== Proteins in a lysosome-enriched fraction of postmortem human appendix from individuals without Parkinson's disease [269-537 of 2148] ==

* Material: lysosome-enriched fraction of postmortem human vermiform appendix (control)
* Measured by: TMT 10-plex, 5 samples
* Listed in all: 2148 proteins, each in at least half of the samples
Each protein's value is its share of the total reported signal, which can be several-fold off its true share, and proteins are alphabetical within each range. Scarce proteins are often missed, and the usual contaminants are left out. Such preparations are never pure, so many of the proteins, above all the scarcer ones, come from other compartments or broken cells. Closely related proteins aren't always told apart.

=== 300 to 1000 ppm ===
* 1EPT_C – Chain C Porcine E-Trypsin
* ACADVL – Very long-chain specific acyl-CoA dehydrogenase, mitochondrial [P49748]
* ACLY – ATP-citrate synthase [P53396]
* ACO1 – Cytoplasmic aconitate hydratase [P21399]
* ACO2 – Aconitate hydratase, mitochondrial [Q99798]
* ADIRF – Adipogenesis regulatory factor [Q15847]
* AGL – Glycogen debranching enzyme [P35573]
* AHCYL1 – S-adenosylhomocysteine hydrolase-like protein 1 [O43865]
* AK1 – adenylate kinase isoenzyme 1 isoform X3 [XP_024303208.1]
* ALCAM – CD166 antigen [Q13740]
* ALDH1B1 – Aldehyde dehydrogenase X, mitochondrial [P30837]
* ALDH9A1 – 4-trimethylaminobutyraldehyde dehydrogenase [P49189]
* ANO6 – anoctamin-6 isoform X2 [XP_005268764.1]
* AP2A1 – AP-2 complex subunit alpha-1 [O95782]
* AP2B1 – AP-2 complex subunit beta [P63010]
* APCS – Serum amyloid P-component [P02743]
* APMAP – Adipocyte plasma membrane-associated protein [Q9HDC9]
* APOD – Apolipoprotein D [P05090]
* ARF1 – ADP-ribosylation factor 1 [P84077]
* ARHGAP1 – Rho GTPase-activating protein 1 [Q07960]
* ARPC5 – Actin-related protein 2/3 complex subunit 5 [O15511]
* ASAH1 – Acid ceramidase [Q13510]
* ASPH – aspartyl/asparaginyl beta-hydroxylase isoform X21 [XP_016868926.1]
* ATL3 – atlastin-3 isoform X1 [XP_006718556.1]
* ATP1A3 – Sodium/potassium-transporting ATPase subunit alpha-3 [P13637]
* ATP1B3 – Sodium/potassium-transporting ATPase subunit beta-3 [P54709]
* ATP5F1B – ATP synthase F(1) complex subunit beta, mitochondrial [P06576]
* ATP5F1C – ATP synthase subunit gamma mitochondrial isoform 3 [NP_001307815.1]
* ATP6V1A – V-type proton ATPase catalytic subunit A [P38606]
* B2M – Beta-2-microglobulin [P61769]
* C9 – Complement component C9 [P02748]
* CA1 – Carbonic anhydrase 1 [P00915]
* CALB2 – Calretinin [P22676]
* CAND1 – Cullin-associated NEDD8-dissociated protein 1 [Q86VP6]
* CAPN5 – calpain-5 isoform X2 [XP_016873712.2]
* CAPNS1 – Calpain small subunit 1 [P04632]
* CAT – Catalase [P04040]
* CCT2 – T-complex protein 1 subunit beta [P78371]
* CCT4 – T-complex protein 1 subunit delta [P50991]
* CCT6A – T-complex protein 1 subunit zeta [P40227]
* CCT7 – T-complex protein 1 subunit eta [Q99832]
* CD14 – Monocyte differentiation antigen CD14 [P08571]
* CD151 – CD151 antigen [P48509]
* CD36 – Platelet glycoprotein 4 [P16671]
* CD38 – ADP-ribosyl cyclase/cyclic ADP-ribose hydrolase 1 [P28907]
* CD47 – Leukocyte surface antigen CD47 [Q08722]
* CD74 – HLA class II histocompatibility antigen gamma chain [P04233]
* CD82 – CD82 antigen [P27701]
* CDC37 – Hsp90 co-chaperone Cdc37 [Q16543]
* CDH17 – cadherin-17 isoform X1 [XP_011515092.1]
* CHCHD3 – MICOS complex subunit MIC19 [Q9NX63]
* CHMP4B – Charged multivesicular body protein 4b [Q9H444]
* CLINT1 – clathrin interactor 1 isoform X3 [XP_016865577.1]
* CLTB – clathrin light chain B isoform c [NP_001351055.1]
* CNN1 – Calponin-1 [P51911]
* CNTN1 – Contactin-1 [Q12860]
* COL6A2 – Collagen alpha-2(VI) chain [P12110]
* COPA – Coatomer subunit alpha [P53621]
* COPB1 – Coatomer subunit beta [P53618]
* COPG1 – Coatomer subunit gamma-1 [Q9Y678]
* COTL1 – Coactosin-like protein [Q14019]
* CPA3 – Mast cell carboxypeptidase A [P15088]
* CPNE3 – Copine-3 [O75131]
* CS – Citrate synthase, mitochondrial [O75390]
* CTNNA1 – Catenin alpha-1 [P35221]
* CTSD – Cathepsin D [P07339]
* CTSG – Cathepsin G [P08311]
* DARS1 – Aspartate--tRNA ligase, cytoplasmic [P14868]
* DCTN1 – dynactin subunit 1 isoform 7 [NP_001365920.1]
* DDOST – Dolichyl-diphosphooligosaccharide--protein glycosyltransferase 48 kDa subunit [P39656]
* DDX1 – ATP-dependent RNA helicase DDX1 [Q92499]
* DLD – Dihydrolipoyl dehydrogenase, mitochondrial [P09622]
* DNAJB11 – DnaJ homolog subfamily B member 11 [Q9UBS4]
* DNAJC5 – DnaJ homolog subfamily C member 5 [Q9H3Z4]
* DNM2 – Dynamin-2 [P50570]
* DSTN – Destrin [P60981]
* DYSF – Dysferlin [O75923]
* EHD1 – EH domain-containing protein 1 [Q9H4M9]
* EIF2S1 – Eukaryotic translation initiation factor 2 subunit 1 [P05198]
* EIF3C – Eukaryotic translation initiation factor 3 subunit C [Q99613]
* EMILIN1 – EMILIN-1 [Q9Y6C2]
* EPHX1 – epoxide hydrolase 1 isoform c precursor [NP_001365359.1]
* EPRS1 – Bifunctional glutamate/proline--tRNA ligase [P07814]
* EPX – Eosinophil peroxidase [P11678]
* FABP4 – Fatty acid-binding protein, adipocyte [P15090]
* FABP5 – Fatty acid-binding protein 5 [Q01469]
* FASN – Fatty acid synthase [P49327]
* FCER1G – High affinity immunoglobulin epsilon receptor subunit gamma [P30273]
* FERMT3 – Fermitin family homolog 3 [Q86UX7]
* FLNB – Filamin-B [O75369]
* FLOT2 – Flotillin-2 [Q14254]
* FTH1 – Ferritin heavy chain [P02794]
* GARS1 – Glycine--tRNA ligase [P41250]
* GLG1 – Golgi apparatus protein 1 [Q92896]
* GLIPR2 – Golgi-associated plant pathogenesis-related protein 1 [Q9H4G4]
* GNA13 – Guanine nucleotide-binding protein subunit alpha-13 [Q14344]
* GNAQ – Guanine nucleotide-binding protein G(q) subunit alpha [P50148]
* GNB4 – Guanine nucleotide-binding protein subunit beta-4 [Q9HAV0]
* GPA33 – Cell surface A33 antigen [Q99795]
* GRN – Progranulin [P28799]
* GSTM3 – Glutathione S-transferase Mu 3 [P21266]
* GUSB – Beta-glucuronidase [P08236]
* H3-7 – Histone H3-7 [Q5TEC6]
* HK1 – hexokinase-1 isoform X3 [XP_005269794.1]
* HLA-A – HLA class I histocompatibility antigen, A alpha chain [P04439]
* HLA-DQB1 – HLA class II histocompatibility antigen, DQ beta 1 chain [P01920]
* HM13 – Signal peptide peptidase [Q8TCT9]
* HNRNPA1 – Heterogeneous nuclear ribonucleoprotein A1 [P09651]
* HNRNPA3 – heterogeneous nuclear ribonucleoprotein A3 isoform c [NP_001317179.1]
* HNRNPC – Heterogeneous nuclear ribonucleoproteins C1/C2 [P07910]
* HNRNPM – heterogeneous nuclear ribonucleoprotein M isoform X4 [XP_005272537.1]
* HRG – Histidine-rich glycoprotein [P04196]
* HSPA4 – Heat shock 70 kDa protein 4 [P34932]
* HSPE1 – 10 kDa heat shock protein, mitochondrial [P61604]
* ICAM3 – intercellular adhesion molecule 3 isoform 2 precursor [NP_001307534.1]
* ILK – Scaffold protein ILK [Q13418]
* IQGAP2 – Ras GTPase-activating-like protein IQGAP2 [Q13576]
* ITGA5 – Integrin alpha-5 [P08648]
* ITGA6 – Integrin alpha-6 [P23229]
* ITGA7 – integrin alpha-7 isoform 6 [NP_001361394.1]
* ITGAL – integrin alpha-L isoform X3 [XP_024306030.1]
* ITGB3 – Integrin beta-3 [P05106]
* JCHAIN – Immunoglobulin J chain [P01591]
* KCTD12 – BTB/POZ domain-containing protein KCTD12 [Q96CX2]
* KPNB1 – Importin subunit beta-1 [Q14974]
* KTN1 – kinectin isoform X10 [XP_024305347.1]
* LAMC1 – Laminin subunit gamma-1 [P11047]
* LAMP1 – Lysosome-associated membrane glycoprotein 1 [P11279]
* LAP3 – Cytosol aminopeptidase [P28838]
* LASP1 – LIM and SH3 domain protein 1 [Q14847]
* LCN2 – Neutrophil gelatinase-associated lipocalin [P80188]
* LGALS4 – galectin-4 isoform X1 [XP_011525275.1]
* LMNA – Prelamin-A/C [P02545]
* LMOD1 – Leiomodin-1 [P29536]
* LPP – lipoma-preferred partner isoform X1 [XP_011511125.1]
* LTA4H – Leukotriene A-4 hydrolase [P09960]
* MAP1B – Microtubule-associated protein 1B [P46821]
* MDH2 – Malate dehydrogenase, mitochondrial [P40926]
* MRC2 – C-type mannose receptor 2 [Q9UBG0]
* MYH10 – Myosin-10 [P35580]
* MYO1D – Unconventional myosin-Id [O94832]
* NAMPT – Nicotinamide phosphoribosyltransferase [P43490]
* NANS – N-acetylneuraminate-9-phosphate synthase [Q9NR45]
* NCAM2 – neural cell adhesion molecule 2 isoform X5 [XP_024307849.1]
* NCKAP1L – Nck-associated protein 1-like [P55160]
* NME2 – Nucleoside diphosphate kinase B [P22392]
* NPEPPS – Puromycin-sensitive aminopeptidase [P55786]
* NPM1 – Nucleophosmin [P06748]
* NPTN – Neuroplastin [Q9Y639]
* NSF – Vesicle-fusing ATPase [P46459]
* NUCB1 – Nucleobindin-1 [Q02818]
* OGDH – 2-oxoglutarate dehydrogenase complex component E1 [Q02218]
* OLFM4 – Olfactomedin-4 [Q6UX06]
* PACSIN2 – Protein kinase C and casein kinase substrate in neurons protein 2 [Q9UNF0]
* PARVA – Alpha-parvin [Q9NVD7]
* PDCD6 – Programmed cell death protein 6 [O75340]
* PDHA1 – Pyruvate dehydrogenase E1 component subunit alpha, somatic form, mitochondrial [P08559]
* PDIA4 – Protein disulfide-isomerase A4 [P13667]
* PFKL – ATP-dependent 6-phosphofructokinase liver type isoform X5 [XP_016883861.1]
* PFKP – ATP-dependent 6-phosphofructokinase platelet type isoform 4 [NP_001309997.1]
* PGM1 – Phosphoglucomutase-1 [P36871]
* PHB1 – Prohibitin 1 [P35232]
* PHB2 – Prohibitin-2 [Q99623]
* PLEKHO2 – Pleckstrin homology domain-containing family O member 2 [Q8TD55]
* PLG – Plasminogen [P00747]
* PLIN3 – Perilipin-3 [O60664]
* PLS3 – Plastin-3 [P13797]
* PPP2R1A – Serine/threonine-protein phosphatase 2A 65 kDa regulatory subunit A alpha isoform [P30153]
* PRDX3 – Thioredoxin-dependent peroxide reductase, mitochondrial [P30048]
* PRDX4 – Peroxiredoxin-4 [Q13162]
* PRKAR2A – cAMP-dependent protein kinase type II-alpha regulatory subunit isoform c [NP_001308918.1]
* PRKAR2B – cAMP-dependent protein kinase type II-beta regulatory subunit isoform X1 [XP_011514700.1]
* PRKCA – protein kinase C alpha type isoform X3 [XP_024306597.1]
* PRNP – Major prion protein [P04156]
* PRPH – Peripherin [P41219]
* PSMA1 – Proteasome subunit alpha type-1 [P25786]
* PSMC3 – 26S proteasome regulatory subunit 6A [P17980]
* PSMD2 – 26S proteasome non-ATPase regulatory subunit 2 [Q13200]
* PTBP1 – Polypyrimidine tract-binding protein 1 [P26599]
* PTPN11 – tyrosine-protein phosphatase non-receptor type 11 isoform 4 [NP_001361554.1]
* PTPN6 – Tyrosine-protein phosphatase non-receptor type 6 [P29350]
* RAB2A – Ras-related protein Rab-2A [P61019]
* RAB7A – Ras-related protein Rab-7a [P51149]
* RAN – GTP-binding nuclear protein Ran [P62826]
* RAP2B – Ras-related protein Rap-2b [P61225]
* RCN1 – Reticulocalbin-1 [Q15293]
* RDX – Radixin [P35241]
* REEP5 – Receptor expression-enhancing protein 5 [Q00765]
* RETN – Resistin [Q9HD89]
* RFTN1 – Raftlin [Q14699]
* RHOG – Rho-related GTP-binding protein RhoG [P84095]
* RNH1 – Ribonuclease inhibitor [P13489]
* ROCK2 – Rho-associated protein kinase 2 [O75116]
* RP2 – Protein XRP2 [O75695]
* RPL12 – Large ribosomal subunit protein uL11 [P30050]
* RPL15 – Large ribosomal subunit protein eL15 [P61313]
* RPL17-C18orf32 – RPL17-C18orf32 protein isoform 1 [NP_001186284.1]
* RPL18A – Large ribosomal subunit protein eL20 [Q02543]
* RPL31 – Large ribosomal subunit protein eL31 [P62899]
* RPL34 – Large ribosomal subunit protein eL34 [P49207]
* RPL7A – Large ribosomal subunit protein eL8 [P62424]
* RPLP0 – Large ribosomal subunit protein uL10 [P05388]
* RPLP2 – Large ribosomal subunit protein P2 [P05387]
* RPN2 – Dolichyl-diphosphooligosaccharide--protein glycosyltransferase subunit 2 [P04844]
* RPS11 – Small ribosomal subunit protein uS17 [P62280]
* RPS13 – Small ribosomal subunit protein uS15 [P62277]
* RPS15A – Small ribosomal subunit protein uS8 [P62244]
* RPS18 – Small ribosomal subunit protein uS13 [P62269]
* RPS21 – Small ribosomal subunit protein eS21 [P63220]
* RPS4X – Small ribosomal subunit protein eS4, X isoform [P62701]
* RPS7 – Small ribosomal subunit protein eS7 [P62081]
* RPS8 – Small ribosomal subunit protein eS8 [P62241]
* RPSA2 – Small ribosomal subunit protein uS2B [A0A8I5KQE6]
* RTRAF – RNA transcription, translation and transport factor protein [Q9Y224]
* S100A4 – Protein S100-A4 [P26447]
* SAMHD1 – Deoxynucleoside triphosphate triphosphohydrolase SAMHD1 [Q9Y3Z3]
* SBDS – Ribosome maturation protein SBDS [Q9Y3A5]
* SCARB2 – Lysosome membrane protein 2 [Q14108]
* SCG2 – Secretogranin-2 [P13521]
* SCGN – Secretagogin [O76038]
* SDHA – succinate dehydrogenase [ubiquinone] flavoprotein subunit mitochondrial isoform 3 [NP_001317687.1]
* SEC11C – signal peptidase complex catalytic subunit SEC11C isoform 2 [NP_001294870.1]
* SEC31A – Protein transport protein Sec31A [O94979]
* SELENBP1 – Methanethiol oxidase [Q13228]
* SEPTIN2 – septin-2 isoform g [NP_001336234.1]
* SEPTIN9 – Septin-9 [Q9UHD8]
* SERBP1 – SERPINE1 mRNA-binding protein 1 [Q8NC51]
* SERPINB1 – Leukocyte elastase inhibitor [P30740]
* SERPINB6 – serpin B6 isoform X5 [XP_016866430.1]
* SERPINH1 – Serpin H1 [P50454]
* SET – Protein SET [Q01105]
* SH3BGRL – Adapter SH3BGRL [O75368]
* SKP1 – S-phase kinase-associated protein 1 [P63208]
* SLC25A3 – Solute carrier family 25 member 3 [Q00325]
* SND1 – Staphylococcal nuclease domain-containing protein 1 [Q7KZF4]
* SNX2 – Sorting nexin-2 [O60749]
* SNX6 – Sorting nexin-6 [Q9UNH7]
* ST13 – Hsc70-interacting protein [P50502]
* STAT1 – Signal transducer and activator of transcription 1-alpha/beta [P42224]
* STT3A – Dolichyl-diphosphooligosaccharide--protein glycosyltransferase subunit STT3A [P46977]
* STT3B – dolichyl-diphosphooligosaccharide--protein glycosyltransferase subunit STT3B isoform X1 [XP_016861346.1]
* STXBP3 – Syntaxin-binding protein 3 [O00186]
* TAGLN2 – Transgelin-2 [P37802]
* TALDO1 – Transaldolase [P37837]
* TARS1 – Threonine--tRNA ligase 1, cytoplasmic [P26639]
* TCP1 – T-complex protein 1 subunit alpha [P17987]
* TES – Testin [Q9UGI8]
* TFG – Protein TFG [Q92734]
* TGOLN2 – Trans-Golgi network integral membrane protein 2 [O43493]
* TMED2 – Transmembrane emp24 domain-containing protein 2 [Q15363]
* TMEM119 – Transmembrane protein 119 [Q4V9L6]
* TMT1A – Thiol S-methyltransferase TMT1A [Q9H8H3]
* TPSB2 – Tryptase beta-2 [P20231]
* TXN – Thioredoxin [P10599]
* UBE2L3 – Ubiquitin-conjugating enzyme E2 L3 [P68036]
* UGP2 – UTP--glucose-1-phosphate uridylyltransferase [Q16851]
* USO1 – General vesicular transport factor p115 [O60763]
* USP14 – Ubiquitin carboxyl-terminal hydrolase 14 [P54578]
* VASP – vasodilator-stimulated phosphoprotein isoform X1 [XP_005259256.1]
* VAT1 – Synaptic vesicle membrane protein VAT-1 homolog [Q99536]
* VDAC3 – Non-selective voltage-gated ion channel VDAC3 [Q9Y277]
* VPS35 – Vacuolar protein sorting-associated protein 35 [Q96QK1]
* VPS4B – Vacuolar protein sorting-associated protein 4B [O75351]
* VTN – Vitronectin [P04004]
* XRCC5 – X-ray repair cross-complementing protein 5 [P13010]
* XRCC6 – X-ray repair cross-complementing protein 6 [P12956]
* YWHAB – 14-3-3 protein beta/alpha [P31946]
* YWHAG – 14-3-3 protein gamma [P61981]
* YWHAQ – 14-3-3 protein theta [P27348]